== Yeast proteome after deletion of the NatA catalytic subunit Naa10, on glucose ==

NatA is the main N-terminal acetyltransferase in yeast. It is made of the catalytic subunit Naa10 (Ard1) and the auxiliary subunit Naa15 (Nat1), and it acetylates the new N-terminus of many proteins after the initiator methionine has been removed. Here, BY4741-background yeast lacking NAA10 was compared with the wild type, both grown on glucose in synthetic complete medium at 30 °C.

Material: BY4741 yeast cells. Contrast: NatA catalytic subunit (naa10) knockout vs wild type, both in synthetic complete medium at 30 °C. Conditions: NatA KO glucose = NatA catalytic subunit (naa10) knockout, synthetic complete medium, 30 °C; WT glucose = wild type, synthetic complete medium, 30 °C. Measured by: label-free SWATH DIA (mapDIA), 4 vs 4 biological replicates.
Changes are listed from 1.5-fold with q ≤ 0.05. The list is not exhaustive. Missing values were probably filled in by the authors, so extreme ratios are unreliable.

Of 1467 proteins compared, 11 were higher and 26 lower in “NatA KO glucose” than in “WT glucose”.

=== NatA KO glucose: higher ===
gene	accession	protein	factor	consistent replicates
DUR1,2	P32528	Urea amidolyase	3.1x	4/4
YBR085C-A	O43137	Uncharacterized protein YBR085C-A	2.7x	4/4
SPE1	P08432	Ornithine decarboxylase	2.6x	4/4
SBA1	P28707	Co-chaperone protein SBA1	2.3x	4/4
HAM1	P47119	Inosine triphosphate pyrophosphatase	2.2x	4/4
COX17	Q12287	Cytochrome c oxidase copper chaperone	1.8x	4/4
SLF1	Q12034	Protein SLF1	1.7x	4/4
ADE6	P38972	Phosphoribosylformylglycinamidine synthase	1.7x	4/4
TOM70	P07213	Mitochondrial import receptor subunit TOM70	1.6x	4/4
TOM40	P23644	Mitochondrial import receptor subunit TOM40	1.5x	4/4
CIT2	P08679	Citrate synthase, peroxisomal	1.5x	4/4

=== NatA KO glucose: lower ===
gene or accession	protein id	description	factor	consistent replicates
28/YPR158C-D/YPR158C-C/YPR137C-B/YPR137C	28/YPR158C-D/YPR158C-C/YPR137C-B/YPR137C		5.5x	4/4
URA1	P28272	Dihydroorotate dehydrogenase (fumarate)	4.9x	4/4
NAT1	P12945	N-terminal acetyltransferase A complex subunit NAT1	4.5x	4/4
FAU1	P40099	5-formyltetrahydrofolate cyclo-ligase	4.5x	4/4
ARD1	P07347	N-terminal acetyltransferase A complex catalytic subunit ARD1	4.4x	4/4
41/YPR158W-B/YPR158C-D/YPR137C-B/YPL257W	41/YPR158W-B/YPR158C-D/YPR137C-B/YPL257W		3.9x	4/4
SMD2	Q06217	Small nuclear ribonucleoprotein Sm D2	3.9x	4/4
RIX1	P38883	Pre-rRNA-processing protein RIX1	3.3x	4/4
54/YPR158W-B/YPR158W-A/YPR158C-D/YPR158C	54/YPR158W-B/YPR158W-A/YPR158C-D/YPR158C		3.3x	4/4
52/YPR158W-B/YPR158W-A/YPR158C-D/YPR158C	52/YPR158W-B/YPR158W-A/YPR158C-D/YPR158C		3x	4/4
RIB4	P50861	6,7-dimethyl-8-ribityllumazine synthase	3x	4/4
31/YPR158W-B/YPR158C-D/YPR137C-B/YPL257W	31/YPR158W-B/YPR158C-D/YPR137C-B/YPL257W		2.9x	4/4
ATP20	Q12233	ATP synthase subunit g, mitochondrial	2.7x	4/4
NPY1	P53164	NAD-capped RNA hydrolase NPY1	2.7x	4/4
URA4	P20051	Dihydroorotase	2.6x	4/4
29/YPR158W-B/YPR158C-D/YPR137C-B/YPL257W	29/YPR158W-B/YPR158C-D/YPR137C-B/YPL257W		2.4x	4/4
YHM2	Q04013	Citrate/oxoglutarate carrier protein	2.1x	4/4
URA2	P07259	Multifunctional protein URA2	2.1x	4/4
ARG5,6	Q01217	Protein ARG5,6, mitochondrial	2.1x	4/4
SAM2	P19358	S-adenosylmethionine synthase 2	2x	4/4
FUR1	P18562	Uracil phosphoribosyltransferase	1.9x	4/4
PYC2	P32327	Pyruvate carboxylase 2	1.8x	4/4
CPA1	P07258	Carbamoyl phosphate synthase arginine-specific small chain	1.8x	4/4
2/YML056C/YLR432W	2/YML056C/YLR432W		1.6x	4/4
4/YML056C/YLR432W/YHR216W/YAR073W	4/YML056C/YLR432W/YHR216W/YAR073W		1.5x	4/4
ARG1	P22768	Argininosuccinate synthase	1.5x	4/4

Both ARD1 and its partner NAT1 are strongly lower, consistent with NatA being lost as a complex. Several grouped Ty1 retrotransposon Gag-Pol entries are also lower. The pyrimidine enzymes URA1, URA2 and URA4 are also lower.